# Succinate dehydrogenase, hydrophobic membrane anchor protein (sdhD), Pseudomonas putida [Q88FA6]

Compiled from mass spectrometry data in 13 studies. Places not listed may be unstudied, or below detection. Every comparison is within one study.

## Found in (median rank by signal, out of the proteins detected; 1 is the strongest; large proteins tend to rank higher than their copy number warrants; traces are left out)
- cultured cells	no. 640 of 2000 (13 studies, middle half 390 to 780)

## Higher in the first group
- engineered Pseudomonas putida KT2440 strain grown in M9 minimal medium; L-malate added to D-alanine vs D-alanine alone: 1.6× (n=3)
- engineered Pseudomonas putida KT2440 strain grown in M9 minimal medium; p-coumarate added to D-alanine and L-malate vs D-alanine and L-malate alone: 1.6× (n=3)
- Pseudomonas putida KT2440 wild-type strain cultures; glucose with acetate vs glucose alone: 1.7× (n=3)
- cells of engineered Pseudomonas putida KT2440 strains; high sugar mixture vs glucose minimal medium, evolved strain LSM1: 1.8× (n=4)
- Pseudomonas putida KT2440 carrying an empty vector; 1 g/L isoprenol vs no isoprenol: 2.7× (n=4)
- rhamnolipid-producing Pseudomonas putida JAG1 (KT2440 derivative) cells grown in M9 mineral medium; acetate vs glucose as sole carbon source: 1.7× (n=5)

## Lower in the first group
- Pseudomonas putida KT2440 isoprenol-producing CRISPRi strains; CRISPRi of PP_0812, PP_0815 vs control strain: 1.6× (n=3)
- Pseudomonas putida KT2440 CRISPRi strains engineered for isoprenol production; CRISPRi PP_0751+PP_4192 vs control strain: 3.2× (n=3)